SPON1 – Spondin-1 in Macaca mulatta

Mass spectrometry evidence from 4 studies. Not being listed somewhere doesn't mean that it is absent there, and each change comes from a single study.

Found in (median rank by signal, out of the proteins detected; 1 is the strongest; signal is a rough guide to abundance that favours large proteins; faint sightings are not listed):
aortic arch [rank 460 of 4800 (1 study)]
aqueous humor [rank 93 of 170 (1 study)]
cerebrospinal fluid [rank 240 of 750 (1 study)]
carotid artery [rank 750 of 4500 (1 study)]
femoral vein [rank 1200 of 3300 (1 study)]
femoral artery [rank 1300 of 3500 (1 study)]
pituitary gland [rank 2200 of 7200 (1 study)]
uterus [rank 2000 of 4800 (1 study)]
lung [rank 2500 of 6200 (1 study)]
facial skin [rank 1900 of 3400 (1 study)]
cecum [rank 2900 of 6500 (1 study)]
fallopian tube [rank 2900 of 6400 (1 study)]
stomach [rank 3100 of 6600 (1 study)]
skin of back [rank 2900 of 5300 (1 study)]
adrenal gland [rank 3500 of 7100 (1 study)]
hypothalamus [rank 3300 of 6100 (1 study)]
duodenum [rank 3500 of 5900 (1 study)]
hippocampus [rank 3800 of 5800 (1 study)]
kidney [rank 4100 of 5900 (1 study)]

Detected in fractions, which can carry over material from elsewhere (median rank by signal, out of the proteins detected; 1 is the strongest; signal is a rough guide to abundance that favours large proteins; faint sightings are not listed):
amniotic fluid, depleted of abundant proteins [rank 180 of 1300 (1 study)]

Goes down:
gestation day 110 vs day 85, in albumin-depleted amniotic fluid from pregnant rhesus macaques: 1.7x (n=7)
gestation day 135 vs day 85, in albumin-depleted amniotic fluid from pregnant rhesus macaques: 2.5x (n=7)
gestation day 135 vs day 110, in albumin-depleted amniotic fluid from pregnant rhesus macaques: 1.5x (n=7)
rejection ongoing vs surviving non-rejected graft, in aqueous humor of rhesus macaques with porcine corneal xenografts: 2.2x (n=5)